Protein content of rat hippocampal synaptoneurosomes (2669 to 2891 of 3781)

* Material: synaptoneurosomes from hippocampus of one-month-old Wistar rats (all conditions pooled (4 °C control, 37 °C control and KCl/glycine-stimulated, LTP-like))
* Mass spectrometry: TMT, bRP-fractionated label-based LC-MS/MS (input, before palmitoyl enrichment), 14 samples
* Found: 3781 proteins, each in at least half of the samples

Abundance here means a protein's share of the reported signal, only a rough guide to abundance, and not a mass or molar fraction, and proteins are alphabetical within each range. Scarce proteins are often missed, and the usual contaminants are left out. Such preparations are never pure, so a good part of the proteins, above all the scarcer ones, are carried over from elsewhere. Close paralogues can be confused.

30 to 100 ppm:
* Acyl-CoA dehydrogenase family, member 8 (Acad8)
* Golgi resident protein GCP60 (Acbd3); annotated in: Golgi and mitochondrion
* Long-chain-fatty-acid--CoA ligase 4 (Acsl4); annotated in: mitochondrion and peroxisome
* Adhesion G protein-coupled receptor B3 (Adgrb3)
* Adipose-secreted signaling protein (Adissp); annotated in: secreted
* ADP-ribosylhydrolase ARH3 (Adprs)
* ArfGAP with FG repeats 2 (Agfg2)
* Aldehyde dehydrogenase 1A1 (Aldh1a1/Aldh1a7); annotated in: cytoplasm and cytosol
* Polyunsaturated fatty acid lipoxygenase ALOX15 (Alox15); annotated in: cytoplasm and cytosol
* Aminomethyltransferase (Amt)
* Ankyrin repeat and MYND domain containing 2 (Ankmy2)
* Ankyrin repeat domain-containing protein 46 (Ankrd46); annotated in: membrane
* Adaptor related protein complex 3 subunit sigma 2 (Ap3s2)
* Methylthioribulose-1-phosphate dehydratase (Apip)
* ARFGEF family member 3 (Arfgef3)
* Rho GTPase-activating protein 26 (Arhgap26)
* Armadillo repeat-containing protein 1 (Armc1)
* Asparagine synthetase [glutamine-hydrolyzing] (Asns)
* 2-oxoisovalerate dehydrogenase subunit beta, mitochondrial (Bckdhb); annotated in: mitochondrion
* BET1 homolog (Bet1); annotated in: endoplasmic reticulum and Golgi
* BolA-like protein 2 (Bola2)
* BRO1 domain-containing protein BROX (Brox); annotated in: nucleus
* Calcium/calmodulin-dependent protein kinase type 1 (Camk1); annotated in: cytoplasm and nucleus
* Caveolae-associated protein 1 (Cavin1); annotated in: membrane and caveola
* Coiled-coil domain containing 177 (Ccdc177)
* Chromodomain-helicase-DNA-binding protein 5 (Chd5); annotated in: nucleus and chromosome
* N-chimaerin (Chn1)
* Chloride channel CLIC-like protein 1 (Clcc1); annotated in: endoplasmic reticulum
* Calsyntenin-3 (Clstn3); annotated in: postsynaptic cell membrane and endoplasmic reticulum
* Atypical kinase COQ8A, mitochondrial (Coq8a); annotated in: mitochondrion
* Oxygen-dependent coproporphyrinogen-III oxidase, mitochondrial (Cpox); annotated in: mitochondrion
* CREB-regulated transcription coactivator 1 (Crtc1); annotated in: cytoplasm and nucleus
* Protein CutA (Cuta)
* Cytochrome P450 4X1 (Cyp4x1); annotated in: endoplasmic reticulum and microsome membrane
* D-2-hydroxyglutarate dehydrogenase, mitochondrial (D2hgdh); annotated in: mitochondrion
* 7-dehydrocholesterol reductase (Dhcr7); annotated in: endoplasmic reticulum
* RNA helicase (Dhx15)
* DnaJ (Hsp40) homolog, subfamily B, member 12 (Dnajb12)
* DnaJ homolog subfamily C member 16 (Dnajc16); annotated in: endoplasmic reticulum
* Dolichol-phosphate mannosyltransferase subunit 3 (Dpm3)
* Dystrobrevin beta (Dtnb); annotated in: cytoplasm and postsynaptic density
* EH domain binding protein 1 (Ehbp1)
* Translation initiation factor eIF2B subunit beta (Eif2b2); annotated in: cytoplasm and cytosol
* Eukaryotic translation initiation factor 3 subunit F (Eif3f)
* Eukaryotic translation initiation factor 5B (Eif5b); annotated in: cytoplasm
* ER membrane protein complex subunit 3 (Emc3); annotated in: endoplasmic reticulum
* Ectonucleoside triphosphate diphosphohydrolase 2 (Entpd2); annotated in: cell membrane
* Extended synaptotagmin-1 (Esyt1); annotated in: endoplasmic reticulum and cell membrane
* Exonuclease 3'-5' domain-containing protein 2 (Exd2)
* 40-kDa huntingtin-associated protein (F8a1); annotated in: cytoplasm and nucleus
* Acyl-CoA 6-desaturase (Fads2); annotated in: endoplasmic reticulum and microsome membrane
* Protein FAM234B (Fam234b); annotated in: membrane and Golgi
* Protein FAM81A (Fam81a); annotated in: postsynaptic density and cytoplasm
* Fibrinogen C domain containing 1 (Fibcd1)
* Flad1
* Gamma-aminobutyric acid receptor subunit alpha-3 (Gabra3); annotated in: postsynaptic cell membrane and cell membrane
* Gas2l1
* Ribosome-releasing factor 2, mitochondrial (Gfm2); annotated in: mitochondrion
* Protein GOLM2 (Golm2)
* Glutathione peroxidase 1 (Gpx1); annotated in: cytoplasm and mitochondrion
* Haloacid dehalogenase like hydrolase domain containing 5 (Hdhd5)
* Interleukin-6 receptor subunit beta (Il6st); annotated in: cell membrane
* Inverted formin-2 (Inf2)
* Intersectin 2 (Itsn2)
* Junctional adhesion molecule C (Jam3); annotated in: cell membrane and cell junction
* Kinesin heavy chain isoform 5A (Kif5a); annotated in: cytoplasm and perinuclear region
* non-specific serine/threonine protein kinase (Ksr1)
* Phospholysine phosphohistidine inorganic pyrophosphate phosphatase (Lhpp); annotated in: cytoplasm and nucleus
* LIM domain 7 (Lmo7)
* Leucine rich repeat containing 40 (Lrrc40)
* Lsm4
* Mitogen-activated protein kinase 8 (Mapk8); annotated in: cytoplasm and nucleus
* MAP/microtubule affinity-regulating kinase 3 (Mark3); annotated in: cell membrane and cell projection
* Magnesium-dependent phosphatase 1 (Mdp1)
* ER membrane protein complex subunit 5 (Mmgt1); annotated in: endoplasmic reticulum and Golgi
* Mitochondrial ribosomal protein L13 (Mrpl13)
* Large ribosomal subunit protein mL43 (Mrpl43)
* Small ribosomal subunit protein mS25 (Mrps25); annotated in: mitochondrion
* S-methyl-5-thioadenosine phosphorylase (Mtap)
* Methionine synthase (Mtr); annotated in: cytoplasm
* Mevalonate kinase (Mvk); annotated in: cytoplasm and peroxisome
* Neuron navigator 3 (Nav3)
* Nuclear receptor coactivator 5 (Ncoa5)
* Protein arginine methyltransferase NDUFAF7, mitochondrial (Ndufaf7); annotated in: mitochondrion
* Neudesin (Nenf); annotated in: secreted and extracellular space
* Neural proliferation, differentiation and control, 1 (Npdc1)
* 5'-nucleotidase, cytosolic IA (Nt5c1a)
* Cleavage and polyadenylation specificity factor subunit 5 (Nudt21); annotated in: nucleus and cytoplasm
* Nuclear pore complex protein Nup98-Nup96 (Nup98); annotated in: nucleus and nuclear pore complex
* Neuronal tyrosine-phosphorylated phosphoinositide-3-kinase adaptor 2 (Nyap2)
* Phosphoprotein associated with glycosphingolipid-enriched microdomains 1 (Pag1); annotated in: cell membrane
* Palmdelphin (Palmd); annotated in: cytoplasm and cell projection
* Dual specificity calcium/calmodulin-dependent 3',5'-cyclic nucleotide phosphodiesterase 1B (Pde1b); annotated in: cytoplasm and cytosol
* 3',5'-cyclic-AMP phosphodiesterase 4D (Pde4d); annotated in: apical cell membrane and cytoplasm
* Phosphoinositide 3-kinase regulatory subunit 4 (Pik3r4); annotated in: late endosome and cytoplasmic vesicle
* Phosphatidylinositol-specific phospholipase C, X domain containing 3 (Plcxd3)
* Phospholipid phosphatase-related protein type 2 (Plppr2); annotated in: membrane
* Plexin-A3 (Plxna3); annotated in: cell membrane
* Plexin-C1 (Plxnc1)
* Serine/threonine-protein phosphatase (Ppp3cc)
* Protein phosphatase (Pptc7)
* 5'-AMP-activated protein kinase catalytic subunit alpha-2 (Prkaa2); annotated in: cytoplasm and nucleus
* Psd3
* 26S proteasome non-ATPase regulatory subunit 9 (Psmd9)
* Polypyrimidine tract-binding protein 1 (Ptbp1); annotated in: nucleus
* Polypyrimidine tract-binding protein 2 (Ptbp2); annotated in: nucleus
* Small ribosomal subunit protein mS39 (Ptcd3)
* Prostaglandin E synthase 2 (Ptges2)
* Prostaglandin F2 receptor negative regulator (Ptgfrn); annotated in: endoplasmic reticulum and Golgi
* Ptrh2
* Glutamine--tRNA ligase (Qars1); annotated in: cytoplasm and cytosol
* RNA-binding protein 8A (Rbm8a); annotated in: nucleus and cytoplasm
* GTP-binding protein REM 2 (Rem2); annotated in: cell membrane
* Regulator of G-protein signaling 17 (Rgs17)
* Chaperone Ric-8A (Ric8a); annotated in: cytoplasm and cell cortex
* RNA-binding protein RO60 (Ro60)
* Large ribosomal subunit protein eL33 (Rpl35a); annotated in: cytoplasm
* RUS family member 1 (Rusf1); annotated in: membrane
* Histone deacetylase complex subunit SAP18 (Sap18)
* Small COPII coat GTPase SAR1B (Sar1b); annotated in: endoplasmic reticulum and Golgi
* Secretogranin-2 (Scg2); annotated in: secreted
* SH3 domain-binding glutamic acid-rich-like protein (Sh3bgrl)
* Solute carrier family 22 member 17 (Slc22a17); annotated in: cell membrane and vacuole
* Electroneutral sodium bicarbonate exchanger 1 (Slc4a8); annotated in: cell membrane and apical cell membrane
* Solute carrier organic anion transporter family member 1C1 (Slco1c1); annotated in: cell membrane
* Vacuolar-sorting protein SNF8 (Snf8); annotated in: cytoplasm and endosome membrane
* SOS Ras/Rac guanine nucleotide exchange factor 1 (Sos1)
* Serine palmitoyltransferase 1 (Sptlc1); annotated in: endoplasmic reticulum
* Serine/threonine-protein kinase 32C (Stk32c)
* Syntaxin 16 (Stx16)
* Inactive C-alpha-formylglycine-generating enzyme 2 (Sumf2)
* Synergin gamma (Synrg); annotated in: cytoplasm and Golgi
* TATA-box binding protein associated factor 15 (Taf15)
* Tudor and KH domain containing (Tdrkh)
* Thiamine-triphosphatase (Thtpa); annotated in: cytoplasm
* Triokinase/FMN cyclase (Tkfc)
* Putative divalent cation/proton antiporter TMEM165 (Tmem165); annotated in: Golgi
* Tomm6
* Trafficking protein particle complex subunit 12 (Trappc12)
* Trafficking protein particle complex subunit 9 (Trappc9)
* Tetratricopeptide repeat protein 1 (Ttc1)
* Tubulin alpha-8 chain (Tuba8); annotated in: cytoplasm and cytoskeleton
* Thioredoxin domain-containing protein 15 (Txndc15); annotated in: cell projection and cilium membrane
* E3 UFM1-protein ligase 1 (Ufl1); annotated in: endoplasmic reticulum and cytoplasm
* Umps
* Vacuolar protein sorting 13 homolog A (Vps13a)
* Vacuolar protein sorting-associated protein 28 homolog (Vps28); annotated in: cytoplasm and endosome
* VPS37B subunit of ESCRT-I (Vps37b)
* Vesicle trafficking 1 (Vta1)
* tryptophan--tRNA ligase (Wars2)
* WD repeat domain phosphoinositide-interacting protein 2 (Wipi2); annotated in: preautophagosomal structure membrane
* Solute carrier family 53 member 1 (Xpr1)
* Tyrosine-protein kinase Yes (Yes1); annotated in: cell membrane and cytoplasm
* Zinc finger CCCH-type containing 7B (Zc3h7b)
* Palmitoyltransferase ZDHHC17 (Zdhhc17); annotated in: Golgi and cytoplasmic vesicle membrane

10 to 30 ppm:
* Abl-interactor 2 (Abi2)
* Angiotensinogen (Agt); annotated in: secreted
* Alsin (Als2)
* N-acetylglucosamine-6-phosphate deacetylase (Amdhd2)
* Damage-control phosphatase ARMT1 (Armt1)
* Breast cancer anti-estrogen resistance protein 1 (Bcar1); annotated in: cell junction and focal adhesion
* Brain-enriched guanylate kinase-associated protein (Begain); annotated in: cytoplasm and membrane
* UPF0696 protein C11orf68 homolog (Bles03)
* Bridge-like lipid transfer protein family member 1 (Bltp1)
* Bromodomain containing 3 (Brd3)
* Cysteine and histidine-rich domain-containing protein 1 (Chordc1)
* H(+)/Cl(-) exchange transporter 3 (Clcn3); annotated in: lysosome and late endosome membrane
* Clavesin-1 (Clvs1); annotated in: Golgi and early endosome membrane
* Cannabinoid receptor 1 (Cnr1); annotated in: cell membrane and mitochondrion
* Ubiquinone biosynthesis O-methyltransferase, mitochondrial (Coq3); annotated in: mitochondrion
* Cathepsin S (Ctss); annotated in: lysosome and secreted
* DnaJ homolog subfamily C member 10 (Dnajc10); annotated in: endoplasmic reticulum
* Ethylmalonyl-CoA decarboxylase (Echdc1); annotated in: cytoplasm and cytosol
* Eukaryotic translation initiation factor 3 subunit B (Eif3b); annotated in: cytoplasm and stress granule
* Elongator complex protein 2 (Elp2); annotated in: cytoplasm and nucleus
* Elongator complex protein 3 (Elp3)
* Endoplasmic reticulum-Golgi intermediate compartment protein (Ergic2)
* Exocyst complex component 3 (Exoc3); annotated in: cytoplasm and perinuclear region
* Exocyst complex component 6 (Exoc6); annotated in: cytoplasm and perinuclear region
* Protein FAM210A (Fam210a); annotated in: membrane and mitochondrion
* FAT atypical cadherin 4 (Fat4)
* Galactose mutarotase (Galm); annotated in: cytoplasm
* GM2 ganglioside activator (Gm2a)
* G protein-coupled receptor kinase 6 (Grk6/Grk4); annotated in: membrane
* 5-hydroxytryptamine receptor 1A (Htr1a); annotated in: cell membrane and cell projection
* Immunoglobulin-binding protein 1 (Igbp1); annotated in: cytoplasm
* 2-hydroxyacyl-CoA lyase 2 (Ilvbl)
* Janus kinase and microtubule-interacting protein 1 (Jakmip1); annotated in: cytoplasm and cytoskeleton
* KH domain-containing, RNA-binding, signal transduction-associated protein 1 (Khdrbs1); annotated in: nucleus and cytoplasm
* Kelch-like protein 22 (Klhl22); annotated in: cytoplasm and cytosol
* LIM and calponin homology domains 1 (Limch1)
* Alpha-mannosidase 2C1 (Man2c1); annotated in: cytoplasm
* Multiple C2 and transmembrane domain-containing protein 1 (Mctp1); annotated in: cytoplasmic vesicle and secretory vesicle
* Mrpl44
* Mtfp1
* Putative monooxygenase p33MONOX (P33monox); annotated in: cytoplasm
* Ethanolamine-phosphate cytidylyltransferase (Pcyt2)
* Protein phosphatase Mn(2+)-dependent 1K (Ppm1k); annotated in: mitochondrion
* Protein PRRC2A (Prrc2a); annotated in: cytoplasm and nucleus
* Protein prune homolog 2 (Prune2); annotated in: cytoplasm
* 26S proteasome non-ATPase regulatory subunit 5 (Psmd5)
* Rab11 family-interacting protein 2 (Rab11fip2)
* RAB22A, member RAS oncogene family (Rab22a)
* Ras-related protein Rab-8B (Rab8b); annotated in: cell membrane and cytoplasmic vesicle
* Ran-binding protein 6 (Ranbp6)
* RNA-binding protein 3 (Rbm3); annotated in: nucleus and cytoplasm
* Reticulophagy regulator 2 (Retreg2); annotated in: endoplasmic reticulum
* RING finger protein 141 (Rnf141); annotated in: membrane
* Small ribosomal subunit protein eS24 (Rps24); annotated in: cytoplasm and nucleus
* Small ribosomal subunit protein eS26 (Rps26); annotated in: cytoplasm and cytosol
* 45 kDa calcium-binding protein (Sdf4); annotated in: Golgi
* Signal peptidase complex catalytic subunit SEC11A (Sec11a); annotated in: endoplasmic reticulum
* Zinc transporter ZIP12 (Slc39a12)
* SWI/SNF related, matrix associated, actin dependent regulator of chromatin, subfamily c, member 2 (Smarcc2)
* Transmembrane protein 163 (Tmem163); annotated in: cytoplasmic vesicle and secretory vesicle
* Trimethyllysine dioxygenase, mitochondrial (Tmlhe); annotated in: mitochondrion
* Tumor necrosis factor receptor superfamily member 21 (Tnfrsf21); annotated in: cell membrane
* Mitochondrial import receptor subunit TOM20 homolog (Tomm20); annotated in: mitochondrion
* Tumor protein D52-like 1 (Tpd52l1)
* Very low-density lipoprotein receptor (Vldlr); annotated in: membrane and clathrin-coated pit
* Vacuolar protein sorting-associated protein 11 homolog (Vps11)
* Xyloside xylosyltransferase 1 (Xxylt1)
* Zinc finger CCCH domain-containing protein 15 (Zc3h15); annotated in: cytoplasm and nucleus